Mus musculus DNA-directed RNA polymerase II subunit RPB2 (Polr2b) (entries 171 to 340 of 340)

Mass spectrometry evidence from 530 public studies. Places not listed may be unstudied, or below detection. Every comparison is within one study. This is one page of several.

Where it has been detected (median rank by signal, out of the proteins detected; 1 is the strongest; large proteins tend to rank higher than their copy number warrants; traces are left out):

* cardiomyocytes	#2100 of 5800 (2 studies, 1900 to 2200)
* spleen T cells	#1600 of 3300 (1 study)
* cerebral cortex	#2300 of 6700 (6 studies, 1100 to 3900)
* cortical GFP-negative cells	#1800 of 3900 (2 studies, 1700 to 1800)
* forepaw	#1600 of 3500 (1 study)
* calvaria	#1900 of 4600 (1 study)
* cerebral microvessels	#1300 of 2300 (1 study)
* intestinal epithelial cells	#2400 of 7300 (1 study)
* jejunum	#2100 of 5400 (3 studies, 2100 to 3200)
* superior mesenteric artery	#1400 of 2400 (1 study)
* soleus muscle	#2100 of 5100 (2 studies, 1700 to 2400)
* cultured microglia	#2400 of 7000 (1 study)
* colon	#2000 of 4800 (7 studies, 1500 to 2300)
* spinal cord	#2200 of 5400 (2 studies, 710 to 3600)
* reprogrammed hepatocytes	#1800 of 3800 (1 study)
* bone marrow inflammatory monocytes	#2400 of 6700 (1 study)
* stomach	#2600 of 7700 (3 studies, 2500 to 2800)
* kidney	#2300 of 5800 (20 studies, middle half 1900 to 3000)
* bone marrow-derived dendritic cells	#1700 of 3200 (1 study)
* large intestine	#2600 of 7300 (1 study)
* thoracic aorta	#2700 of 7900 (1 study)
* pancreatic islets	#2600 of 7200 (4 studies, 1700 to 2700)
* splenic red pulp macrophages	#2400 of 6400 (1 study)
* mammary tumor cells	#1600 of 2700 (1 study)
* cerebellum	#2400 of 6000 (7 studies, 380 to 2900)
* MPC3 cells	#1600 of 2500 (1 study)
* astrocytes	#2600 of 6800 (2 studies, 2500 to 2600)
* pancreas	#2600 of 7000 (3 studies, 1400 to 3000)
* synovial fluid cells	#1800 of 3100 (1 study)
* lens	#1800 of 3200 (1 study)
* skeletal muscle	#2400 of 5600 (4 studies, 1600 to 3400)
* RAW264.7 cells (Mus musculus with Streptococcus suis)	#1700 of 2800 (1 study)
* KP-1 cells	#2000 of 3600 (1 study)
* lymph node fibroblastic reticular cells	#1800 of 2800 (1 study)
* fetal liver HSPCs	#2100 of 3800 (1 study)
* AML12 cells	#2200 of 4100 (3 studies, 1200 to 2200)
* intestine	#3000 of 7600 (3 studies, 1400 to 4300)
* liver	#2600 of 5700 (51 studies, middle half 1800 to 3300)
* pancreatic cancer cells	#2900 of 7100 (1 study)
* adipose tissue	#2800 of 6500 (1 study)
* dentate gyrus	#2400 of 4700 (1 study)
* heart	#2600 of 5400 (8 studies, middle half 2000 to 2800)
* cecum	#2300 of 4200 (1 study)
* Paneth cells (Mus musculus with Salmonella enterica)	#2400 of 4600 (1 study)
* Hoxb8-derived macrophages	#2500 of 5100 (2 studies, 2300 to 2800)
* KPK cells	#2100 of 3700 (1 study)
* macrophages	#2600 of 5500 (2 studies, 2400 to 2900)
* quadriceps muscle	#2500 of 4700 (2 studies, 2100 to 2800)
* paw skin	#3000 of 6900 (2 studies, 2800 to 3100)
* Paneth cells	#2400 of 4600 (1 study)
* small intestine epithelium	#2400 of 4200 (2 studies, 2100 to 2600)
* right atrium	#2700 of 5500 (2 studies, 2600 to 2900)
* Hepa 1-6 cells	#3200 of 7800 (1 study)
* Hoxb8-derived neutrophils	#2300 of 3900 (1 study)
* gonadal adipose tissue	#3000 of 6400 (1 study)
* olfactory bulb	#2700 of 5200 (2 studies, 2400 to 3000)
* left atrium	#2700 of 5300 (2 studies, 2500 to 3000)
* full-grown oocytes	#2500 of 4200 (1 study)
* submandibular gland	#2300 of 3600 (1 study)
* forearm bone	#3000 of 6400 (1 study)
* brain	#3000 of 6000 (24 studies, middle half 2400 to 3800)
* kidney tubules	#3000 of 6100 (2 studies, 2900 to 3000)
* liver-recruited macrophages	#2600 of 4600 (1 study)
* subcutaneous adipose tissue	#3600 of 8700 (1 study)
* hippocampus	#3100 of 6200 (12 studies, middle half 2500 to 3400)
* hippocampal graft (Homo sapiens with Mus musculus)	#3400 of 7600 (1 study)
* pelvis	#3100 of 6100 (1 study)
* visceral adipose tissue	#3700 of 8700 (1 study)
* hippocampal neurons	#3400 of 7300 (2 studies)
* prefrontal cortex	#3100 of 6300 (2 studies, 2400 to 3900)
* calvarial osteoblasts	#2800 of 4800 (1 study)
* primary neurons	#3800 of 9200 (1 study)
* right ventricle	#2800 of 4900 (3 studies, 2600 to 3200)
* striatum	#3400 of 7200 (4 studies, 1900 to 4900)
* dorsal root ganglion	#3800 of 8800 (2 studies, 3600 to 4000)
* epididymal white adipose tissue	#2900 of 4800 (3 studies, 1600 to 3600)
* C2C12 myotubes	#2600 of 3800 (3 studies, 2500 to 3400)
* left ventricle	#3000 of 4900 (4 studies, 2800 to 3900)
* sciatic nerve	#3600 of 7100 (2 studies)
* femur	#3400 of 6200 (1 study)
* subcutaneous white adipose tissue	#3400 of 6100 (3 studies, 3000 to 3700)
* gonadal white adipocytes	#3800 of 7600 (1 study)
* aorta	#3100 of 4800 (1 study)
* hypothalamus	#3700 of 6700 (4 studies, 3200 to 4600)
* midbrain	#3200 of 5100 (1 study)
* brown adipose tissue	#3700 of 6000 (5 studies, 1700 to 4000)

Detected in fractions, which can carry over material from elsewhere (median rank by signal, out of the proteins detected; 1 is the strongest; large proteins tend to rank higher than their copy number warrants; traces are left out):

* embryonic fibroblasts, chromatin gradient fraction 2	#120 of 1900 (1 study)
* forebrain excitatory neurons, nucleus	#180 of 2100 (1 study)
* embryonic fibroblasts, chromatin gradient fraction 3	#130 of 990 (1 study)
* liver, pericentric heterochromatin	#240 of 2100 (1 study)
* early differentiated embryonic stem cells, chromatin	#340 of 4200 (1 study)
* brain, nucleus	#320 of 3100 (1 study)
* epiblast stem cells, chromatin	#390 of 4000 (1 study)
* pluripotent stem cells, chromatin	#490 of 5600 (1 study)
* liver, nucleus	#340 of 2800 (1 study)
* embryonic stem cells, chromatin	#380 of 3400 (6 studies, 240 to 470)
* SCLC cells, extracellular vesicles	#350 of 2300 (1 study)
* brain, pericentric heterochromatin	#390 of 2800 (1 study)
* C2C12 cells, nucleus	#660 of 5800 (1 study)
* embryonic stem cells, nuclear extract	#520 of 3200 (2 studies, 490 to 550)
* pachytene/diplotene/diakinesis spermatocytes, chromatin	#450 of 2000 (1 study)
* retina outer nuclear layer, outer nuclear layer	#640 of 3200 (1 study)
* neocortex, 80S ribosomes	#550 of 2200 (1 study)
* liver, membranes	#710 of 3500 (1 study)
* embryonic stem cells, cytosol	#720 of 3300 (1 study)
* lung, extracellular vesicles	#800 of 3600 (1 study)
* embryonic stem cells, nucleus	#900 of 4200 (3 studies, 640 to 920)
* pancreas, soluble fraction	#900 of 4000 (1 study)
* MH-S cells, extracellular vesicles	#1100 of 4300 (1 study)
* embryonic stem cells, mitotic chromosomes	#910 of 3100 (1 study)
* stem cells, chromatin	#1100 of 4300 (1 study)
* heart left ventricle, soluble fraction	#1400 of 5500 (1 study)
* mesothelial cells, cytosol	#1200 of 4200 (1 study)
* small intestinal epithelial cells, cytosol	#1400 of 4900 (1 study)
* bone marrow, cytoplasm	#1800 of 7300 (1 study)
* lung, nuclear extract	#2100 of 7400 (1 study)
* cerebral cortex, synaptoneurosomes	#2300 of 8600 (1 study)
* bone marrow, membranes	#2600 of 8900 (1 study)

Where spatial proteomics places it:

* nucleus	liver

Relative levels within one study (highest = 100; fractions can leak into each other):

* thymus 100, spleen 72, lung 23
* blastocyst 100, morula 56, 8-cell embryo 41, 4-cell embryo 29, down to MII oocytes 15
* microglia 100, cultured microglia 29, BV-2 cells 28
* bone marrow 100, spleen 86, lung 78, small intestine 78, down to heart 31
* paw skin 100, dorsal root ganglion 84, dorsal spinal cord 52, sciatic nerve 49
* fractions of neural stem cells: nucleus 100, cytosol 50, whole 30
* cerebellum 100, olfactory bulb 68, hippocampus 53, tectum 51, down to septum 48

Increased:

* blastocysts from C57BL/6J female x PWK/PhJ male mice, cultured in vitro from 8-cell embryos vs full-grown oocytes of C57BL/6J female mice; blastocyst vs full-grown oocyte: 14x (n=2)
* corpus callosum of mice; lysolecithin lesion at 7 dpi vs no injection: quantified only in 7 dpi (n=4)
* corpus callosum of mice; lysolecithin lesion at 14 dpi vs no injection: quantified only in 14 dpi (n=5)
* oocyte-like cells (mini-oocytes) induced in culture from mouse embryonic stem cells vs fully grown oocytes collected from ovaries of mice; 4F mini-oocytes (day 21) vs in vivo fully grown oocytes: 3.8x (n=3)
* oocyte-like cells (mini-oocytes) induced in culture from mouse embryonic stem cells vs fully grown oocytes collected from ovaries of mice; 8F mini-oocytes (day 21) vs in vivo fully grown oocytes: 2.5x (n=3)

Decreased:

* bone marrow-derived macrophages from mice; LPS (24 h) vs untreated, wild type: 2.4x (n=3)
* bone marrow-derived macrophages from mice; LPS (48 h) vs untreated, wild type: 4.5x (n=3)
* neutrophils differentiated from mouse Hoxb8 cells for 4 days vs mouse Hoxb8 cell-derived progenitors, before differentiation; day 4 neutrophils vs day 0 progenitors, control cells: 1.6x (n=3)
* mouse NIH-3T3 fibroblasts; valinomycin vs vehicle: quantified only in DMSO control (n=3)
* oocytes isolated from mouse ovaries; postnatal day 5 vs day 2: 1.9x (n=6)
* oocytes isolated from mouse ovaries; postnatal day 15 vs day 10: 1.7x (n=6)

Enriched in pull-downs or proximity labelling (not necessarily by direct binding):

* RNA-bound peptides from brain cells of 12-week-old wild-type and R6/2 Huntington's disease model mice; UV cross-linked vs non-cross-linked, wild type: quantified only in WT UV (n=5)
* RNA-bound peptides from brain cells of 12-week-old wild-type and R6/2 Huntington's disease model mice; UV cross-linked vs non-cross-linked, R6/2 model: quantified only in HD UV (n=5)
* anti-FLAG pull-downs from Atg7 knockout mouse embryonic fibroblasts; ATG7(2) pull-down vs empty vector pull-down: 2.2x (n=3)
* streptavidin pull-downs of EdU-labelled DNA-bound proteins from murine polyomavirus-infected C57 mouse embryonic fibroblasts; EdU pulse-chase (2 h) vs DMSO control with 2 h chase: 11x (n=5)
* anti-FLAG pull-downs from Eif4a2-knockout mouse embryonic stem cells; FLAG-Eif4a2 PTC pull-down vs empty FLAG vector: 19x (n=3)
* immunoprecipitates from mouse DPY30-mAID embryonic stem cells; anti-RNAPII pull-down vs IgG control, DMSO-treated cells: 21x (n=3)
* immunoprecipitates from mouse DPY30-mAID embryonic stem cells; anti-RNAPII pull-down vs IgG control, auxin-treated cells (8 h): 22x (n=3)
* EU-RNA click-chemistry pull-downs from mouse embryonic stem cells; EU-labelled vs no-EU control, 0 h of NANOG degradation: quantified only in EU 0 h (n=3)
* anti-FLAG pull-downs from nuclear extracts of mouse embryonic stem cells; Flag-SUZ12-L pull-down vs untagged Suz12 knockout: 3.7x (n=3)
* anti-KLF5 and control IgG immunoprecipitations from mouse E14 embryonic stem cells; KLF5 antibody pull-down vs IgG control: quantified only in ESC KLF5 (n=3)
* immunoprecipitates from liver nuclear extracts of mice; anti-PER2 immunoprecipitation from wild-type vs Per1/2 knockout extract: 2x (n=2)
* ChIP pull-downs of crosslinked chromatin from mouse liver; TRF2 ChIP vs IgG ChIP: 30x (n=4)
* anti-pSer2-RNAPII immunoprecipitates from mouse embryonic fibroblasts vs anti-IgG control immunoprecipitates from mouse embryonic fibroblasts; pSer2-RNAPII pull-down vs IgG control: 120x (n=3)
* antibody-guided proximity-labeling pull-downs from mouse RAW264.7 macrophage cells; SSBP1 antibody vs PABPC1 antibody: 3x (n=3)
* nucleic acid affinity pull-downs from lysates of mouse RAW 264.7 macrophages; poly(A:U) vs poly(U): 34x (n=4)
* nucleic acid affinity pull-downs from lysates of mouse RAW 264.7 macrophages; double-stranded ISD vs single-stranded ISD DNA: quantified only in dsISD DNA (n=4)
* anti-KLF5 and control IgG immunoprecipitations from mouse trophoblast stem cells; KLF5 antibody pull-down vs IgG control: 4.7x (n=3)

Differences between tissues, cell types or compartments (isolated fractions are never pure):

* Mus musculus; brain capillary fraction vs whole brain lysate: 2.6x higher (n=4)
* Mus musculus; isolated brain endothelial cells vs full brain tissue: 2.9x higher (n=4)
* Mus musculus; cerebellum vs frontal cortex: 1.9x higher (n=8)
* Mus musculus; dentate gyrus granule cells vs CA pyramidal cells: 7.9x higher (n=2)
* Mus musculus; dorsal spinal cord vs dorsal root ganglia: 1.6x lower (n=6)
* Mus musculus nuclear extract; kidney vs liver, ZT4: 1.7x lower (n=3)
* Mus musculus nuclear extract; kidney vs liver, ZT7: 1.6x lower (n=3)
* heart tissue of mice; left atrium vs left ventricle: 1.7x higher (n=3)
* Mus musculus nuclear extract; lung vs liver, ZT7: 1.5x lower (n=3)
* mouse neural stem cells; nucleus vs whole cell input: 3.4x higher (n=4)
* mouse neural stem cells; nucleus vs cytosol: 1.9x higher (n=4)
* Mus musculus; outer nuclear layer vs photoreceptor segments, in control mice: 6.2x higher (n=6)
* Mus musculus T-cell blasts; TIS vs parental cell lysate: 2.5x lower (n=3)
* Mus musculus T-cell blasts; exosomes vs parental cell lysate: 2.8x lower (n=3)
* Mus musculus T-cell blasts; TIS vs parental cell lysate: 3.8x lower (n=3)

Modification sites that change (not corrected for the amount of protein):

* S75 phosphorylation (Q8CFI7): mouse embryonic stem cells grown in SILAC medium; etoposide (0.5 µM, 4 h) vs untreated: 2.7x higher (n=2)